# Lysophospholipase NTE1 (nte1), Schizosaccharomyces pombe

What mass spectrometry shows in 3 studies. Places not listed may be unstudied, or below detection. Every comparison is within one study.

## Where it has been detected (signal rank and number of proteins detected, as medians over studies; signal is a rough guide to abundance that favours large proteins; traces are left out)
• cultured cells | #2500 of 3600 (1 study)

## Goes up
• Schizosaccharomyces pombe whole-cell lysates | phosphate-free medium for 24 h vs before starvation | 1.3x

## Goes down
• culture medium of Schizosaccharomyces pombe cells grown in defined synthetic medium for 12 h | phosphate starvation for 12 h vs phosphate-replete medium | 2.9x (n=3)